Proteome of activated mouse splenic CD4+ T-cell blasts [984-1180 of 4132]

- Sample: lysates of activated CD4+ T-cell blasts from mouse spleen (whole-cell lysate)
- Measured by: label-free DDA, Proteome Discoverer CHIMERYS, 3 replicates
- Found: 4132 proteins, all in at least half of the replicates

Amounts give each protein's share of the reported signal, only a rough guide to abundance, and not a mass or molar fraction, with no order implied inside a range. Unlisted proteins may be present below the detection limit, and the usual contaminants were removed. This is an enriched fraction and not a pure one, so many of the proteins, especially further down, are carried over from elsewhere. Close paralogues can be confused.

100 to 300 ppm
symbol	annotated in
Add1	cytoplasm and cytoskeleton
Akr1a1	cytoplasm and cytosol
Cat	peroxisome
Chordc1	
Cops4	cytoplasm and nucleus
Coro1b	cytoplasm and cytoskeleton
Cpne1	nucleus and cytoplasm
Cpsf3	nucleus
Cul3	nucleus and Golgi
Dazap1	cytoplasm and nucleus
Dlat	mitochondrion
Ehd1	recycling endosome membrane and early endosome membrane
Eif3j2	cytoplasm
Evl	cytoplasm and cytoskeleton
Exosc10	cytoplasm and nucleus
FAM120A	cytoplasm and cell membrane
Flot1	cell membrane and endosome
Gimap9	
Glod4	mitochondrion
Gmfg	
Gnas	cell membrane and apical cell membrane
Gsr	mitochondrion and cytoplasm
Gtf2i	cytoplasm and nucleus
Hexb	lysosome and cytoplasmic vesicle
Hsd17b10	mitochondrion
Impa1	cytoplasm
Irf4	nucleus and cytoplasm
Irf8	nucleus and cytoplasm
Irgm1	Golgi and cell membrane
Itgb1	cell membrane and cell projection
Itgb7	cell membrane
Kbtbd11	
Lrrc47	
M6pr	lysosome
Mcmbp	nucleus
Mlec	endoplasmic reticulum
Mthfd2	mitochondrion
Myg1	nucleus and nucleoplasm
Naa50	cytoplasm and nucleus
Ncaph	nucleus and cytoplasm
Ndufv1	mitochondrion
Nom1	nucleus and nucleolus
Notch1	cell membrane and late endosome membrane
Nup107	nucleus and nuclear pore complex
Nup133	nucleus and nuclear pore complex
Nup98	nucleus and nuclear pore complex
Nxf1	nucleus and nucleoplasm
Pdcd10	cytoplasm and Golgi
Pds5b	nucleus
Pitpna	cytoplasm and nucleus
Plrg1	nucleus
Ppp2r2a	
Prdx4	cytoplasm and endoplasmic reticulum
Prpf40a	nucleus
Psmb6	cytoplasm and nucleus
Psmd4	
Psph	cytoplasm and cytosol
Ptprcap	membrane
Rad21	nucleus and chromosome
Rbm8a	nucleus and cytoplasm
Rbpj	nucleus and cytoplasm
Rfc5	nucleus
Rpa2	nucleus and pml body
Rpf2	nucleus and nucleolus
Rrp12	nucleus and nucleolus
Sar1b	endoplasmic reticulum and Golgi
Sbds	cytoplasm and nucleus
Sec23b	cytoplasmic vesicle and copii-coated vesicle membrane
Sec31a	cytoplasm and cytoplasmic vesicle
Sec61b	endoplasmic reticulum
Slfn1	cytoplasm and nucleus
Smarcd2	nucleus
Smg8	
Srp68	cytoplasm and nucleus
Ssr4	endoplasmic reticulum
Thoc1	nucleus and nucleoplasm
Thop1	cytoplasm
Tmed9	endoplasmic reticulum and Golgi
Tor1aip1	nucleus
U2surp	nucleus
Unc13d	cytoplasm and membrane
Vapa	endoplasmic reticulum and cell membrane
Vps4b	late endosome membrane
Was	cytoplasm and cytoskeleton

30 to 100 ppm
gene	annotated in
Acaa1a	peroxisome
Acad9	mitochondrion
Acap1	recycling endosome membrane
Actr1a	cytoplasm and cytoskeleton
Aimp1	nucleus and cytoplasm
Anxa7	
Ap2m1	cell membrane and membrane
Arhgef2	cytoplasm and cytoskeleton
Arhgef6	cell projection and lamellipodium
Atl3	endoplasmic reticulum
Atp2b1	cell membrane and basolateral cell membrane
Bax	mitochondrion and cytoplasm
Bclaf1	cytoplasm and nucleus
Blvra	cytoplasm and cytosol
Brix1	nucleus and nucleolus
Cd44	cell membrane and cell projection
Cdk2	cytoplasm and cytoskeleton
Cherp	cytoplasm and perinuclear region
Cnp	membrane and melanosome
Cope	cytoplasm and Golgi
Cox5a	mitochondrion
Cpne3	nucleus and cytoplasm
Cycs	mitochondrion
Dnajb11	endoplasmic reticulum
Dnajc2	nucleus and cytoplasm
Dnajc8	nucleus
Dnm1l	cytoplasm and cytosol
Dock11	
Ebna1bp2	nucleus and nucleolus
Ecpas	endoplasmic reticulum and endosome
Eef1e1	cytoplasm and nucleus
Eif1a	cytoplasm
Eif2a	
Eloc	nucleus
Emb	cell membrane and synapse
Emc1	endoplasmic reticulum
Erp29	endoplasmic reticulum and melanosome
Erp44	endoplasmic reticulum
Fam98b	nucleus and cytoplasm
Fas	cell membrane and membrane raft
Gbp2	cytoplasmic vesicle membrane and Golgi
Grb2	nucleus and cytoplasm
Grpel1	mitochondrion
Iars2	mitochondrion
Ints3	nucleus and cytoplasm
Isyna1	cytoplasm
Kif4	nucleus and chromosome
Lman1	endoplasmic reticulum and Golgi
Lrp6	cell membrane and endoplasmic reticulum
Lss	endoplasmic reticulum
Lyar	nucleus and nucleolus
Map4	cytoplasm and cytoskeleton
Mri1	cytoplasm and nucleus
Mtch2	mitochondrion
Mtpn	cytoplasm and nucleus
Mvp	cytoplasm and nucleus
Nckap1l	membrane and cytoplasm
Ndufs2	mitochondrion
Nfatc2	cytoplasm and nucleus
Nmi	cytoplasm and nucleus
Nrdc	mitochondrion and cell projection
Nup160	nucleus and nuclear pore complex
Pak1ip1	nucleus and nucleolus
Papola	nucleus
Pebp1	cytoplasm
Pi4ka	cytoplasm and cell membrane
Poldip3	nucleus and cytoplasm
Por	endoplasmic reticulum
Ppat	
Ppp1ca	cytoplasm and nucleus
Prdx5	mitochondrion and cytoplasm
Prpf3	nucleus
Prps2	
Psmb7	cytoplasm and nucleus
Psmd5	
Psmd9	
Pspc1	nucleus and nucleolus
Qdpr	
Rab1b	cytoplasm and membrane
Rad23b	nucleus and cytoplasm
Rap1gds1	cytoplasm and cytosol
Rars2	mitochondrion
Rfc2	nucleus
Rfc3	nucleus
Rnmt	nucleus
Rnpep	secreted
Samm50	mitochondrion and cytoplasm
Sart3	nucleus and nucleoplasm
Sec61a1	endoplasmic reticulum
Sema4d	cell membrane
Slc30a7	Golgi and cytoplasmic vesicle
Snrnp40	nucleus
Snw1	nucleus
Snx5	endosome and early endosome
Sod2	mitochondrion
Sp100	nucleus and pml body
Srp54	nucleus and cytoplasm
Srprb	endoplasmic reticulum
Srsf10	nucleus
Sympk	cytoplasm and cytoskeleton
Tbc1d15	cytoplasm
Tcea1	nucleus
Thap12	
Thoc2	nucleus and cytoplasm
Tomm40	mitochondrion
Tubal3	cytoplasm and cytoskeleton
Tut4	nucleus and cytoplasm
Txndc5	endoplasmic reticulum
Uchl3	cytoplasm
Usp39	nucleus
Utp15	nucleus and nucleolus
Vps29	cytoplasm and membrane
Wdr3	nucleus and nucleolus